# CPEB4 Cytoplasmic polyadenylation element-binding protein 4, Homo sapiens

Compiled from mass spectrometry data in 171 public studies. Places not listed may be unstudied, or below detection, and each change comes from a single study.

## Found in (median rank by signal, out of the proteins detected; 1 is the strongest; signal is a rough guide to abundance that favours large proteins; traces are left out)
- NCI-H929 cells  #1800 of 8500 (1 study)
- dentate gyrus  #1800 of 4900 (1 study)
- Purkinje cells  #1700 of 3400 (1 study)
- temporal lobe  #2100 of 3800 (1 study)
- cerebral organoids  #3200 of 7800 (1 study)
- temporal cortex  #2700 of 5300 (1 study)
- anterior lens capsule  #2800 of 5500 (1 study)
- parietal cortex  #2400 of 3700 (1 study)
- hippocampus  #2500 of 4200 (1 study)
- skin  #2300 of 3400 (1 study)
- medulloblastoma  #3600 of 8200 (1 study)
- medulloblastoma tumor  #3700 of 8300 (1 study)
- brain  #2500 of 3800 (1 study)
- MCF10A cells  #3400 of 6800 (2 studies, 2800 to 4000)
- bronchial epithelial cells (Homo sapiens with Severe acute respiratory syndrome coronavirus 2)  #3000 of 5400 (1 study)
- fibroblasts (Homo sapiens with Human betaherpesvirus 5)  #3400 of 6900 (1 study)
- induced neurons  #3700 of 7600 (3 studies, 3700 to 4300)
- SK-MEL-2 cells  #3500 of 6600 (1 study)
- iPSC-derived neurons  #3700 of 7500 (4 studies, 2300 to 5500)
- SK-BR-3 cells  #3200 of 5600 (1 study)
- fibroblasts (Homo sapiens with human cytomegalovirus)  #3500 of 6600 (1 study)
- bone marrow plasma cells  #2700 of 3900 (1 study)
- bronchial epithelial cells (Homo sapiens with Severe acute respiratory syndrome-related coronavirus)  #3200 of 5400 (1 study)
- blood platelets  #2800 of 4100 (1 study)
- cortical organoids  #3400 of 6100 (1 study)
- BEAS-2B cells  #3200 of 5200 (2 studies, 1800 to 4600)
- cardiac organoids  #3600 of 6600 (1 study)
- skin organoid epidermis  #3900 of 7100 (1 study)
- NB1 cells  #3700 of 6700 (1 study)
- HFFF2 cells (Homo sapiens with Human betaherpesvirus 5)  #3800 of 6800 (1 study)
- MM.1S cells  #3800 of 6800 (3 studies, 3500 to 4000)
- BT-20 cells  #4200 of 8100 (1 study)
- JJN-3 cells  #4300 of 8400 (1 study)
- granulosa cells  #3500 of 5700 (1 study)
- iPSC-derived macrophages  #3400 of 5300 (1 study)
- LM2 cells  #3900 of 7100 (1 study)
- NCI-H2030 cells  #3700 of 6200 (1 study)
- midbrain organoids  #3700 of 6300 (1 study)
- bronchial epithelial cells  #3500 of 5500 (1 study)
- MDA-MB-231-LM2 cells  #3600 of 5600 (1 study)
- HFFF-TERT fibroblasts (Homo sapiens with Human betaherpesvirus 5)  #4000 of 7000 (2 studies, 3700 to 4300)
- liver  #4000 of 6600 (2 studies, 3200 to 4700)
- PANC-1 cells  #4500 of 8400 (1 study)
- SUM159PT cells  #4000 of 6400 (1 study)
- MEL202 R625G-DEG cells  #4400 of 7900 (1 study)
- SW1463 cells  #4600 of 8600 (1 study)
- fibroblasts  #4100 of 6800 (1 study)
- kidney  #4000 of 6400 (1 study)
- cultured adipocytes  #3900 of 6000 (1 study)
- neurons  #3900 of 5800 (1 study)
- LNCaP cells  #4800 of 8800 (1 study)
- K029A cells  #4100 of 6300 (1 study)
- H460 cells  #4200 of 6500 (1 study)
- JeKo-1 cells  #3800 of 5500 (1 study)
- ARPE-19 cells  #4700 of 8300 (1 study)
- hippocampal graft (Homo sapiens with Mus musculus)  #4600 of 7600 (1 study)
- iPSC-derived retinal pigment epithelium  #4600 of 7600 (1 study)
- U2OS cells  #5000 of 8700 (1 study)
- iPSC-derived dopaminergic neurons  #5000 of 8800 (1 study)
- MDA-MB-468 cells  #4400 of 6700 (3 studies, 3600 to 6100)
- K562 cells  #4700 of 7500 (5 studies, 3000 to 5600)
- TT cells  #4900 of 8100 (1 study)
- HEK293T cells  #4900 of 8100 (2 studies, 4700 to 5100)
- A549-hACE2 cells  #4500 of 6700 (1 study)
- mammary xenograft tumor (Homo sapiens with Mus musculus)  #4900 of 8100 (1 study)
- A549-hACE2 cells (Homo sapiens with Severe acute respiratory syndrome coronavirus 2)  #4500 of 6700 (1 study)
- cultured breast cell line  #4600 of 6900 (1 study)
- Ramos cells  #4500 of 6700 (2 studies, 4400 to 4600)
- prefrontal cortex  #5100 of 8500 (1 study)
- A549 cells  #5000 of 8000 (4 studies, 2900 to 6300)
- SH-SY5Y cells  #5400 of 9400 (2 studies, 4600 to 6200)
- WM239A cells  #4800 of 7100 (1 study)
- A375 cells  #4800 of 7100 (4 studies, 3800 to 5600)
- BLM cells  #5000 of 7700 (1 study)
- KCNR cells  #5400 of 8700 (1 study)
- kidney tubular epithelial cells  #5500 of 9200 (1 study)
- MDA-MB-231 cells  #5600 of 9300 (5 studies, 3400 to 5900)
- BE(2)-C cells  #5000 of 7400 (1 study)
- 22Rv1 cells  #5000 of 7300 (1 study)
- PC-3 cells  #5500 of 9000 (1 study)
- A549 cells (Homo sapiens with Influenza A virus)  #5500 of 8800 (2 studies, 5200 to 5800)
- OPM-2 cells  #5300 of 8100 (1 study)
- microglia  #5000 of 7200 (1 study)
- Huh7 cells  #6000 of 9800 (3 studies, 5600 to 6700)
- Flp-In T-REx 293 cells  #5500 of 8300 (1 study)
- iPSC-derived neuronal cells  #5300 of 7600 (1 study)
- colorectal tumor  #6100 of 10000 (1 study)
- MIA PaCa-2 cells  #5600 of 8600 (1 study)
- HEK293 cells  #5700 of 8800 (4 studies, 3100 to 6400)
- LP-1 cells  #5500 of 8100 (1 study)
- iPSC-derived cardiomyocytes  #5700 of 8500 (2 studies, 4100 to 7300)
- SK-MEL-28 cells  #6500 of 11000 (1 study)
- NCI-H660 cells  #6200 of 9500 (1 study)
- Merkel cell carcinoma xenograft tumor (Homo sapiens with Mus musculus)  #7100 of 11000 (1 study)

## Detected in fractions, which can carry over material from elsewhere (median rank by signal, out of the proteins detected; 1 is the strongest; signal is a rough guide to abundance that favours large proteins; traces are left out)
- angular gyrus, sarkosyl-insoluble fraction  #920 of 7500 (1 study)

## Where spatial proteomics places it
- nucleus (UniProt gives cytoplasm and cell projection)  NCI-H1975 cells
- cytoplasmic ribonucleoprotein granule  HEK293 cells
- stress granule  HEK293 cells
- plasma membrane (UniProt gives cytoplasm and cell projection)  SGBS adipocytes
- ribosome  iNeurons

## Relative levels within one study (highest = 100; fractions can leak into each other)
- autonomic ganglia cancer cell lines 100, skin cancer cell lines 52, biliary tract cancer cell lines 43, breast cancer cell lines 43, down to soft tissue cancer cell lines 16
- SK-BR-3 cells 100, HCC1937 cells 85, HCC1954 cells 83, HCC70 cells 60, down to MCF7 cells 27
- BT-20 cells 100, HCC1419 cells 72, T47D cells 62, HCC1143 cells 59, down to MCF7 cells 33

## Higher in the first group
- riboflavin-deficient vs 1 µM riboflavin medium, 144 h, in human A375 melanoma cells: 2.3× (n=5)
- adrenocortical tumour vs normal adrenal tissue, in adrenal gland tissue from children: 1.7× (n=32)
- hESC-macrophage engraftment vs no macrophages, day 3, in engineered cardiac microtissues from human embryonic stem cell-derived cardiomyocytes and fibroblasts: 1.5× (n=7)
- day 43 vs day 0 of differentiation, in human cerebral organoids derived from stem cells: 1.5× (n=4)
- day 70 vs day 0 of differentiation, in human cerebral organoids derived from stem cells: 2.1× (n=4)
- day 120 vs day 0 of differentiation, in human cerebral organoids derived from stem cells: 2× (n=4)
- cortical organoids (IDMA medium) vs undifferentiated iPSCs, in 10-week cortical organoids differentiated from human induced pluripotent stem cells vs human induced pluripotent stem cells (UCLiOO017-A-1 line): quantified only in IDMA organoid (n=3)
- cortical organoids (BrainPhys medium) vs undifferentiated iPSCs, in 10-week cortical organoids differentiated from human induced pluripotent stem cells vs human induced pluripotent stem cells (UCLiOO017-A-1 line): quantified only in BrainPhys organoid (n=3)
- embryoid body differentiation vs undifferentiated stem cells, in embryoid bodies differentiated from human HS980 embryonic stem cells vs human HS980 embryonic stem cells: 2.2× (n=3)
- late basophilic stage vs proerythroblast/early basophilic stage, in FACS-sorted erythroid cells from in vitro differentiation of human CD34+ hematopoietic stem and progenitor cells: 2.3× (n=4)
- polychromatophilic stage vs late basophilic stage, in FACS-sorted erythroid cells from in vitro differentiation of human CD34+ hematopoietic stem and progenitor cells: 2.1× (n=4)
- orthochromatic stage vs polychromatophilic stage, in FACS-sorted erythroid cells from in vitro differentiation of human CD34+ hematopoietic stem and progenitor cells: 1.7× (n=4)
- BRG1 knockout after 8 months vs early time point, in human HCT116 colorectal cancer cells: 1.4× (n=2)
- KRAS G13D vs wild-type KRAS expression, in human HEK293 Flp-In T-REx cells with tetracycline-induced KRAS-APEX2 fusion: 1.7× (n=3)
- ATP5F1B knockout vs wild type, in human HEK293 cells: 1.6× (n=3)
- hypoxia (1% O2, 1 week) vs normoxia (21% O2), in human HEK293 wild-type cells: 1.8× (n=3)
- chronic heat stress 39 °C for 4 days vs 37 °C, Hsp90α knockout, in human HEK293T cells: 1.9× (n=3)
- chronic heat stress 39 °C for 4 days vs 37 °C, Hsp90β knockout, in human HEK293T cells: 3.4× (n=3)
- acetaminophen plus interleukin-6 vs interleukin-6 alone, in human HepG2 hepatoma cells: 2.6× (n=3)
- acetaminophen vs DMSO vehicle, in human HepG2 hepatoma cells: 2.3× (n=3)
- HCMV infection (72 h) vs mock, in wild-type cells, in human HFF-1 foreskin fibroblasts: 2.6× (n=4)
- HCMV infection (72 h) vs mock, in ZAP knockout cells, in human HFF-1 foreskin fibroblasts: quantified only in KO HCMV 72h (n=4)
- vaccinia virus 18 h vs 18 h mock, in human HFFF-TERT fibroblasts: 1.8× (n=3)
- MG132 (from 2 h after infection) vs no MG132, in vaccinia virus infection at 12 h, in human HFFF-TERT fibroblasts: 1.3× (n=3)
- elesclomol with CuCl2 vs vehicle (DMSO), in human HT-1080 fibrosarcoma cells: 1.7× (n=3)
- replicative senescent vs proliferative, in total lysate of human IMR90 lung fibroblasts: 7.6× (n=4)
- Inflachromene (5 days) vs untreated, in proliferative early-passage human IMR90 lung fibroblasts: 1.6× (n=3)
- Ngn2-induced neurons (18 days) vs hiPSCs, in human hiPSC-derived Ngn2-induced neurons vs human hiPSCs: 28× (n=2)
- day 4 vs day 0 of neuronal differentiation, in H9 human embryonic stem cells differentiating into induced neurons by NGN2 induction: 1.8× (n=2)
- day 6 vs day 0 of neuronal differentiation, in H9 human embryonic stem cells differentiating into induced neurons by NGN2 induction: 2.1× (n=2)
- day 8 vs day 0 of neuronal differentiation, in H9 human embryonic stem cells differentiating into induced neurons by NGN2 induction: 3× (n=2)
- day 10 vs day 0 of neuronal differentiation, in H9 human embryonic stem cells differentiating into induced neurons by NGN2 induction: 3.8× (n=2)
- day 12 vs day 0 of neuronal differentiation, in H9 human embryonic stem cells differentiating into induced neurons by NGN2 induction: 4.3× (n=2)
- 9 days of differentiation vs undifferentiated iPSCs, in human iPSC-derived NGN2-induced glial-free excitatory neurons (igNeurons) differentiated from iPSCs: quantified only in Day 9 (n=3)
- day 40 neurons vs undifferentiated iPSCs, in human iPSC-derived NGN2-induced glial-free excitatory neurons (igNeurons) differentiated from iPSCs: quantified only in Day 40 (n=3)
- day 7 of neuronal induction vs undifferentiated iPSCs, in human iPSC-derived cells carrying doxycycline-inducible NGN2, cultured feeder-free: 11× (n=3)
- day 14 of neuronal induction vs undifferentiated iPSCs, in human iPSC-derived cells carrying doxycycline-inducible NGN2, cultured feeder-free: 11× (n=3)
- day 3 of neuronal differentiation vs undifferentiated iPSCs, in human KOLF2.1J iPSCs differentiated into neurons in culture: 2.4× (n=5)
- day 7 of neuronal differentiation vs undifferentiated iPSCs, in human KOLF2.1J iPSCs differentiated into neurons in culture: 8.1× (n=5)
- day 10 of neuronal differentiation vs undifferentiated iPSCs, in human KOLF2.1J iPSCs differentiated into neurons in culture: 8.8× (n=5)
- day 14 of neuronal differentiation vs undifferentiated iPSCs, in human KOLF2.1J iPSCs differentiated into neurons in culture: 8.8× (n=5); this study has 2 more such comparisons
- day 4 of differentiation vs day 0 iPSCs, in human Ff-I01 iPSCs differentiated into hepatocyte-like cells in 2D culture: 1.7× (n=2)
- day 7 of differentiation vs day 0 iPSCs, in human Ff-I01 iPSCs differentiated into hepatocyte-like cells in 2D culture: 1.4× (n=3)
- day 11 of differentiation vs day 0 iPSCs, in human Ff-I01 iPSCs differentiated into hepatocyte-like cells in 2D culture: 1.4× (n=3)
- day 13 of differentiation vs day 0 iPSCs, in human Ff-I01 iPSCs differentiated into hepatocyte-like cells in 2D culture: 2.1× (n=3); this study has 2 more such comparisons
- basal-out suspension culture vs Matrigel culture, both in differentiation medium for 6 days, in human jejunal enteroids derived from adult stem cells: 2.8× (n=4)
- apical-out suspension culture vs Matrigel culture, both in differentiation medium for 6 days, in human jejunal enteroids derived from adult stem cells: 2.4× (n=4)
- erdafitinib-resistant vs parental, in human JMSU1 bladder cancer cells: 2.6× (n=3)
- pitavastatin (24 h) vs DMSO, in LacZ-expressing cells, in chronically BRAF-inhibitor adapted human K029A melanoma cells: 1.4× (n=3)
- differentiation day 3 (72 h) vs proliferating myoblasts (day -1), in immortalized human KM155C25 skeletal muscle satellite cells: 1.5× (n=3)
- differentiation day 4 (96 h) vs proliferating myoblasts (day -1), in immortalized human KM155C25 skeletal muscle satellite cells: 1.7× (n=3)
- 10 nM R1881 vs ethanol vehicle, in human LNCaP cells grown in charcoal-stripped serum medium: 1.9× (n=3)
- compound T (48 h) vs DMSO, in human LNCaP cells: 2.2× (n=3)
- TGF-β1 (10 days) vs untreated, in human MCF10A cells: 1.7× (n=2)
- FGF2 (24 h) vs control, in human MCF-7 breast cancer cells: quantified only in FGF2 24 h (n=3)
- FGF4 (24 h) vs control, in human MCF-7 breast cancer cells: quantified only in FGF4 24 h (n=3)
- day 10 vs day 1 of differentiation, with IGF1, in primary human myotubes differentiated in culture from skeletal muscle myoblasts in serum-free medium: quantified only in +IGF1 day 10 (n=4)
- IFN-γ (48 h) vs no IFN-γ, both with PTP4A1 siRNA, in human NCI-H1944 lung adenocarcinoma cells: 1.4× (n=3)
- compound T (48 h) vs DMSO, in human PC3 cells: 1.6× (n=3)
- ZNF217 knockout vs wild type, in human RC-K8 lymphoma cell clones: 1.5× (n=4)
- day 3 vs day 0 of neuronal induction, 2D culture, in human ReNcell neural stem cells differentiated into neurons: 1.9× (n=2)
- day 8 vs day 0 of neuronal induction, 2D culture, in human ReNcell neural stem cells differentiated into neurons: 2.1× (n=2)
- day 18 vs day 0 of neuronal induction, 2D culture, in human ReNcell neural stem cells differentiated into neurons: 2.9× (n=2)
- day 18 vs day 0 of neuronal induction, 3D culture, in human ReNcell neural stem cells differentiated into neurons: 1.6× (n=2)
- 12 h after enzymatic dissociation vs undissociated monolayer, in human induced pluripotent stem cell-derived retinal pigment epithelium monolayers: 1.4× (n=3)
- palbociclib alone (enlarged) vs palbociclib plus Torin1 for 6 days, in human RPE1 cells arrested in G1 with palbociclib: 1.3× (n=3)
- 10 µM TBBPA vs DMSO (4 days), in in vitro differentiated human SGBS adipocytes: 1.7× (n=4)
- rosiglitazone vs DMSO (8 days), in in vitro differentiated human SGBS adipocytes: 2.2× (n=3)
- 10 µM TBBPA vs DMSO (8 days), in in vitro differentiated human SGBS adipocytes: 2.2× (n=4)
- 10 µM TBBPS vs DMSO (8 days), in in vitro differentiated human SGBS adipocytes: 1.6× (n=4)
- 10 µM TCBPA vs DMSO (8 days), in in vitro differentiated human SGBS adipocytes: 2.3× (n=4)
- FT671 vs DMSO, undifferentiated, in human SH-SY5Y neuroblastoma cells: quantified only in Undiff FT671 (n=3)
- 10-fold excess cysteine vs complete medium (24 h), in human SKBR3 cells: 2.2× (n=3)
- hypoxia vs normoxia, both at pH 6.4, in human SW1222 colorectal cancer cells: 2.4× (n=3)
- acidic pH 6.4 vs pH 7.4, both in hypoxia, in human SW1222 colorectal cancer cells: 2.6× (n=3)
- temozolomide for 3 days vs untreated, in human U251 glioblastoma cells under continuous temozolomide treatment: 1.7× (n=5)
- temozolomide for 6 days vs untreated, in human U251 glioblastoma cells under continuous temozolomide treatment: 1.8× (n=5)
- temozolomide for 10 days vs untreated, in human U251 glioblastoma cells under continuous temozolomide treatment: 1.8× (n=5)
- Nutlin-3a (24 h) vs DMSO, in parental cells, in human U2OS osteosarcoma cells: 1.7× (n=10)
- 1 nM R1881 for 28 h vs DMSO, in human VCaP prostate cancer cells after 2 days in hormone-deprived medium: 1.9× (n=3)
- 100 mM ethanol for 48 h vs untreated, in human VL-17A cells (HepG2 derivative overexpressing alcohol dehydrogenase and CYP2E1): 2× (n=5)

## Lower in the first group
- CB039 (24 h) vs DMSO, in human HCT-116 colon cancer cells: 2× (n=4)
- H1N1 (MOI 5, 48 h) vs mock infection, in human iPSC-derived (KOLF2.1J) neurons differentiated for 21 days: 1.7× (n=3)
- H1N1 (MOI 5, 5 days) vs mock infection, in human iPSC-derived (KOLF2.1J) neurons differentiated for 21 days: 2.1× (n=3)
- HSV-1 (MOI 0.1, 5 days) vs mock infection, in human iPSC-derived (KOLF2.1J) neurons differentiated for 21 days: 1.6× (n=3)
- HSV-1 (MOI 1, 5 days) vs mock infection, in human iPSC-derived (KOLF2.1J) neurons differentiated for 21 days: 1.8× (n=3)
- day 120 vs day 40 in hSYN1::dTomato+ neurons, in hSYN1::dTomato-positive cells FACS-sorted from telencephalic organoids grown from human H9 dual reporter stem cells: 1.8× (n=3)
- diclofenac (6 h) vs untreated, in primary human hepatocytes in culture: 1.7× (n=3)
- MVA infection (12 h) vs mock-infected (12 h), in PMA-differentiated human THP-1 macrophages: 1.3× (n=2)
- MVA infection with cytosine arabinoside (12 h) vs mock-infected (12 h), in PMA-differentiated human THP-1 macrophages: 1.3× (n=2)
- H2O2 (60 min) vs untreated, in chromatin fraction of human U2OS cells: 2.4× (n=4)

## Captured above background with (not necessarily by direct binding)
- PLK1-3HA pull-down vs control pull-down, in anti-HA pull-downs from human cultured cells arrested in mitosis with nocodazole and treated with BI-2536: quantified only in PLK1-3HA (n=6)
- RNA1.2 sense probe vs antisense probe, in lncRNA RAP-MS pull-downs from human foreskin fibroblasts lytically infected with HCMV Toledo: quantified only in RNA1.2 sense (n=2)
- RNA4.9 sense probe vs antisense probe, in lncRNA RAP-MS pull-downs from human foreskin fibroblasts lytically infected with HCMV Toledo: 21× (n=2)
- BioID-Myc-EYA4 pull-down vs BioID-Myc alone, in streptavidin pull-downs of biotinylated proteins from human HEK293T cells expressing BioID-Myc constructs: 2.9× (n=4)
- TurboID::SQSTM1 pull-down vs TurboID alone, in streptavidin pull-downs of biotinylated proteins from human HEK-293T cells transduced with lentiviral constructs: 2.3× (n=4)
- GFP-WDFY2 pull-down vs GFP alone, in GFP-Trap pull-downs from human hTERT-RPE1 cells stably expressing GFP-WDFY2 vs GFP-Trap pull-downs from human hTERT-RPE1 cells stably expressing GFP: quantified only in GFP-WDFY2 (n=3)
- BirA-YAP pull-down vs BirA empty, in streptavidin BioID pull-downs from human LX-2 hepatic stellate cells: quantified only in BirA-YAP (n=3)
- BirA-TAZ pull-down vs BirA empty, in streptavidin BioID pull-downs from human LX-2 hepatic stellate cells: quantified only in BirA-TAZ (n=3)
- CXXC1 pull-down vs IgG control, in anti-IgG, anti-CXXC1 and anti-SETD1 immunoprecipitations from human multiple myeloma cells: quantified only in CXXC1 IP (n=4)
- GFP-WDR34 wild type pull-down vs GFP alone, in GFP-Trap pull-downs from human RPE1 WDR34 knockout cells stably expressing GFP-tagged proteins: 2.8× (n=2)
- anti-SFPQ pull-down vs IgG pull-down, latent cells, in pull-downs from human TREx-BCBL1-RTA B cell lymphoma cells latently infected with KSHV: 6.6× (n=2)
- G3BP1-APEX vs NES-APEX pull-down, both with DMSO and arsenate stress, in streptavidin pull-downs of APEX-biotinylated proteins from tetracycline-induced human U2OS cells under sodium arsenate stress: 2.6× (n=3)
- G3BP1-APEX vs NES-APEX pull-down, both with QUMA-1 and arsenate stress, in streptavidin pull-downs of APEX-biotinylated proteins from tetracycline-induced human U2OS cells under sodium arsenate stress: 2.9× (n=4)
- MX2-TurboID fusion vs TurboID released from MX2 (T2A control), no interferon, in streptavidin pull-downs of biotinylated proteins from human U87-MG cells expressing doxycycline-induced MX2 constructs with TurboID: 4.4× (n=4)
- MX2-TurboID fusion vs TurboID released from MX2 (T2A control), both infected with HSV-1, in streptavidin pull-downs of biotinylated proteins from human U87-MG cells expressing doxycycline-induced MX2 constructs with TurboID: 3.9× (n=4)

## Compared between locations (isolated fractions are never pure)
- cultured fibroblasts vs cultured keratinocytes, in Homo sapiens: 6.6× higher (n=5)
- FOXJ1-positive vs FOXJ1-negative epithelium, in laser-microdissected epithelial cells from human fallopian tube lesions and high-grade serous carcinoma: 1.6× higher (n=25)
- HLE cells vs PH5CH hepatocytes, in Homo sapiens: 1.7× higher (n=3)

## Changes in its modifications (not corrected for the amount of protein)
- S252 phosphorylation (Q17RY0): erdafitinib-resistant vs parental, in human JMSU1 bladder cancer cells: 4× higher (n=3)
- S252 phosphorylation (Q17RY0): DYRK1A(WT)-SFB overexpression vs parental, in human RPE-1 retinal pigment epithelial cells: 1.9× higher (n=4)
- S252 phosphorylation (Q17RY0): kinase-dead DYRK1A(K188R)-SFB vs wild-type DYRK1A-SFB overexpression, in human RPE-1 retinal pigment epithelial cells: 2× lower (n=4)
- S252 phosphorylation (Q17RY0): LB-100 (4 µM, 12 h) vs untreated, in human SW-480 colorectal adenocarcinoma cells: 6.7× higher (n=4)
- S255 phosphorylation (Q17RY0): LB-100 (4 µM, 12 h) vs untreated, in human SW-480 colorectal adenocarcinoma cells: 3.6× higher (n=4)
- S330 phosphorylation (Q17RY0): 10% serum (10 min) vs untreated, in human BT-474 cells: 3.9× lower (n=4)
- S332 phosphorylation (Q17RY0): vvDD-IL2 vaccinia virus infection vs mock, in human PANC-1 pancreatic carcinoma cells: 1.6× lower (n=4)
- S97 phosphorylation (Q17RY0): 30 min anti-IgM stimulation vs unstimulated, both with DMSO solvent, in human BL-2 Burkitt lymphoma cells: 1.6× higher (n=2)
- S97 phosphorylation (Q17RY0): DYRK1A(WT)-SFB overexpression vs parental, in human RPE-1 retinal pigment epithelial cells: 2.1× higher (n=4)
- S97 phosphorylation (Q17RY0): kinase-dead DYRK1A(K188R)-SFB vs wild-type DYRK1A-SFB overexpression, in human RPE-1 retinal pigment epithelial cells: 1.9× lower (n=4)
- S99 phosphorylation (Q17RY0): copanlisib plus subasumstat (24 h) vs vehicle control (24 h), in human pancreatic ductal adenocarcinoma cells: 1.5× higher (n=3)
- S99 phosphorylation (Q17RY0): DYRK1A(WT)-SFB overexpression vs parental, in human RPE-1 retinal pigment epithelial cells: 2.7× higher (n=4)
- S99 phosphorylation (Q17RY0): kinase-dead DYRK1A(K188R)-SFB vs wild-type DYRK1A-SFB overexpression, in human RPE-1 retinal pigment epithelial cells: 2.2× lower (n=4)
- S99 phosphorylation (Q17RY0): 2 µM rosiglitazone vs solvent control, in differentiated human SGBS adipocytes at day 12: quantified only in rosiglitazone (n=4)
- S99 phosphorylation (Q17RY0): differentiated adipocytes (solvent) vs preadipocytes, in differentiated human SGBS adipocytes at day 12 vs human SGBS preadipocytes: quantified only in preadipocytes (n=4)